TCDM_02938, Branchpoint-bridging protein in Trypanosoma cruzi

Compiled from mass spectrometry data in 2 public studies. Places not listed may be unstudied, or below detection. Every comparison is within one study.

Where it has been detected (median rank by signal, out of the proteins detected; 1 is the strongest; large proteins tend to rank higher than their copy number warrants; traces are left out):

- cultured cells (Trypanosoma cruzi with Rattus norvegicus); no. 1500 of 3100 (1 study)
- cultured cells; no. 2100 of 3400 (2 studies, 2000 to 2200)

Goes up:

- amastigotes vs epimastigotes [Trypanosoma cruzi Sylvio X10 amastigotes purified from infected H9-C2 cardiomyocyte cultures vs Trypanosoma cruzi Sylvio X10 epimastigotes from axenic culture]: 1.6x (n=4)